PC 18:2_16:3

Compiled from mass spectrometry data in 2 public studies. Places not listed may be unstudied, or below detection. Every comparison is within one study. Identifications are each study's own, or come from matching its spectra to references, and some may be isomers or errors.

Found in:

• aerial parts (Arabidopsis thaliana); 1 study
• shoot (Arabidopsis thaliana); 1 study
• aerial parts (Solanum melongena); 1 study

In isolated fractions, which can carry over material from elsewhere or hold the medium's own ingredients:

• skeletal muscle, mitochondria (Mus musculus); 1 study

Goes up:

• heat stress (38 °C, 1 day) vs control (22 °C) — upper-ground parts of 17-day-old Arabidopsis thaliana Col-0 plants grown on agar plates — 1.8x (n=3)